== Fructose-bisphosphate aldolase (CNAG_06770), Cryptococcus neoformans ==

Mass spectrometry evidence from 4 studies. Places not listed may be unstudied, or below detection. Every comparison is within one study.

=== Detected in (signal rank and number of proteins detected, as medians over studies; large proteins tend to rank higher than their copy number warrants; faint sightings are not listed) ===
* cultured cells; no. 42 of 2700 (3 studies, 36 to 59)

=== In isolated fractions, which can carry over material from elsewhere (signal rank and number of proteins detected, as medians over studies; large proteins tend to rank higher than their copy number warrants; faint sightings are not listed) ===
* cultured cells, cytoplasm; no. 3 of 820 (1 study)

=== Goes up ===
* Cryptococcus neoformans KN99 cells; DMEM at 37°C and 5% CO2 vs YPD at 30°C, wild type: 1.5× (n=4)